## ZYX (Zyxin), Sus scrofa

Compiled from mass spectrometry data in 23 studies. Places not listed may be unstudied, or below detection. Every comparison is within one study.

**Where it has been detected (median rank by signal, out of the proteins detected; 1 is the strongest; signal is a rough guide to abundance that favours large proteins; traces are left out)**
* lung  #210 of 4600 (1 study)
* artery  #170 of 2100 (1 study)
* lung lower lobe  #240 of 3200 (1 study)
* lung upper lobe  #250 of 2900 (1 study)
* lung  #300 of 4200 (2 studies, 250 to 360)
* airway leukocytes  #330 of 2400 (1 study)
* IPEC-J2 cells  #380 of 2000 (1 study)
* blood plasma  #280 of 1000 (1 study)
* IPEC-J2 cells (Sus scrofa with Salmonella enterica)  #440 of 2100 (1 study)
* left ventricle  #800 of 5000 (1 study)
* right atrium  #890 of 5200 (1 study)
* longissimus dorsi muscle  #880 of 5100 (1 study)
* left atrium  #930 of 5200 (1 study)
* right ventricle  #940 of 5000 (1 study)
* pancreatic ductal organoids  #1300 of 8300 (1 study)
* anterior pituitary cells  #1300 of 6400 (1 study)
* stomach fundus  #860 of 2400 (1 study)
* liver  #1400 of 5600 (1 study)
* heart left ventricle  #1000 of 2400 (2 studies, 880 to 1100)
* pancreas  #1800 of 6500 (2 studies, 1700 to 1900)
* jejunum (Sus scrofa domesticus with Porcine epidemic diarrhea virus)  #830 of 1300 (1 study)
* endometrium  #1800 of 5100 (1 study)
* ileum  #1600 of 3300 (1 study)
* heart  #1400 of 2400 (1 study)
* cerebral cortex  #2300 of 4600 (1 study)
* jejunum  #2100 of 3500 (1 study)
* skeletal muscle  #2000 of 3000 (1 study)
* caudate nucleus  #2600 of 5100 (1 study)

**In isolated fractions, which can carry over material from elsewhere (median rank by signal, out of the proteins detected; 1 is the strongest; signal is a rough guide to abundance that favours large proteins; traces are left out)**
* artery, decellularized extracellular matrix  #120 of 2400 (1 study)
* stomach, decellularized extracellular matrix  #110 of 660 (1 study)

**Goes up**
* skeletal muscle (tibialis cranialis) of 3.5-month-old pigs | Duchenne muscular dystrophy model (DMD exon 52 deletion) vs wild type | 2.3× (n=3)

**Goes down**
* longissimus dorsi muscle of large-body Lijiang pigs | 6 months vs 0 months old, large-body Lijiang pigs | 1.8× (n=3)
* longissimus dorsi muscle of small-body Lijiang pigs | 6 months vs 0 months old, small-body Lijiang pigs | 1.6× (n=3)
* lung biopsies of anaesthetised Yorkshire pigs | endpoint after lavage and harmful ventilation vs before injury | 3.6× (n=2)